# Oryza sativa Os06g0665100, Dreg-2 like protein

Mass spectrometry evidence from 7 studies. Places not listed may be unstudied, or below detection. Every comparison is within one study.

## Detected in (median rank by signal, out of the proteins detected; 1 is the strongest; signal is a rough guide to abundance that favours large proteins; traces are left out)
shoot: rank 640 of 4300 (1 study)
shoot (Oryza sativa with Rhizoctonia solani): rank 650 of 4300 (1 study)
cultured cells: rank 730 of 1900 (1 study)
leaf: rank 1500 of 7700 (4 studies, 1000 to 1900)
seedling: rank 1500 of 4200 (1 study)
seed: rank 2300 of 6000 (1 study)

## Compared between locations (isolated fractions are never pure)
seed vs leaf [Oryza sativa]: 1.9× lower (n=3)